# HTRA3 (HtrA serine peptidase 3) in Bos taurus [G3MYZ2]

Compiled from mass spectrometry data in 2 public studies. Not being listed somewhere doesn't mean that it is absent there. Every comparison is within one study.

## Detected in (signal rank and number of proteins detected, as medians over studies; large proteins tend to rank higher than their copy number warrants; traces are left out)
vitreous humor | rank 260 of 1200 (1 study)
myoblasts | rank 3300 of 4800 (1 study)

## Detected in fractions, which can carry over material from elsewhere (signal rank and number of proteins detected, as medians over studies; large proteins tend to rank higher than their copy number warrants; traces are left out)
vitreous humor, extracellular vesicles | rank 230 of 970 (1 study)

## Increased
conventional differentiation medium vs undifferentiated myoblasts in myoblast medium, in primary bovine myoblast lines derived from skeletal muscle and expanded in culture: 1.5× (n=2)